== BP2317 Ribonuclease G, Bordetella pertussis ==

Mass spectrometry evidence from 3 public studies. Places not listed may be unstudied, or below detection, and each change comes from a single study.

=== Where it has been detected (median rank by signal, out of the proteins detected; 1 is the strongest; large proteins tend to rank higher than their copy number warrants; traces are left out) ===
  cultured cells	no. 1600 of 2300 (1 study)

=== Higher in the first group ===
  Bordetella pertussis Tohama I cultured in Steiner-Scholte medium; hfq deletion vs wild type, both in iron-replete medium: quantified only in hfq mutant iron-replete (n=4)
  Bordetella pertussis Tohama I cultured in Steiner-Scholte medium; hfq deletion vs wild type, both in iron-depleted medium: 3.6× (n=4)
  Bordetella pertussis Tohama I cultured in Steiner-Scholte medium; iron-depleted vs iron-replete medium, hfq mutant: 3.9× (n=4)

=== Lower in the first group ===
  Bordetella pertussis Tohama I bacterial cells grown in Stainer-Scholte medium; JN1 rplN 5'-UTR mutant vs wild type: 2.9× (n=3)